Title: Drosophila melanogaster sea, Citrate transport protein

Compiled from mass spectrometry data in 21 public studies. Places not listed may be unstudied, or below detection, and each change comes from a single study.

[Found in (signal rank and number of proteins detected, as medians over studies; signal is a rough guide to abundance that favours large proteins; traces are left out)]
• midgut; no. 150 of 1400 (3 studies, 84 to 240)
• prepupa; no. 500 of 6900 (1 study)
• larva; no. 440 of 5100 (2 studies, 310 to 560)
• whole body; no. 380 of 3100 (3 studies, 230 to 690)
• flight muscle; no. 350 of 2200 (1 study)
• head; no. 620 of 5300 (3 studies, 460 to 730)
• female reproductive tract; no. 380 of 1700 (1 study)
• male accessory gland; no. 530 of 1500 (1 study)
• trachea; no. 390 of 700 (1 study)
• testis; no. 1200 of 5700 (1 study)
• embryo; no. 990 of 1600 (1 study)
• S2R+ cells; no. 2400 of 4200 (1 study)

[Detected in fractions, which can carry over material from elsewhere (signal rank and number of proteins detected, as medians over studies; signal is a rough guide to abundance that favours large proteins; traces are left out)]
• Kc167 cells, nucleus; no. 300 of 3600 (1 study)
• L2-4 cells, final pellet; no. 430 of 3300 (1 study)
• S2 cells, lipid droplets; no. 530 of 4100 (1 study)
• L2-4 cells, membranes; no. 670 of 3900 (1 study)
• L2-4 cells, soluble nuclear extract; no. 830 of 3800 (1 study)

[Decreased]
• 0 h RPF vs -4 h RPF, in midguts of w1118 Drosophila melanogaster animals: 1.6× (n=4)
• RpS3 heterozygous mutant vs wild type, in wing imaginal discs of third-instar larvae of Drosophila melanogaster: 1.5× (n=3)

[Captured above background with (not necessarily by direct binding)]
• Golgi Mgat2-TurboID vs cytosolic V5-TurboID labeling, in NeutrAvidin pull-downs of biotinylated proteins from fat body of Drosophila melanogaster larvae 6 h after wing imaginal disc ablation: 2.3× (n=3)
• Golgi Mgat2-TurboID vs cytosolic V5-TurboID labeling, in NeutrAvidin pull-downs of biotinylated proteins from fat body of Drosophila melanogaster larvae 0 h after wing imaginal disc ablation: 2.3× (n=3)

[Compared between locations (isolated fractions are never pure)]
• jump muscle vs flight muscle, in Drosophila melanogaster: 1.8× lower (n=2)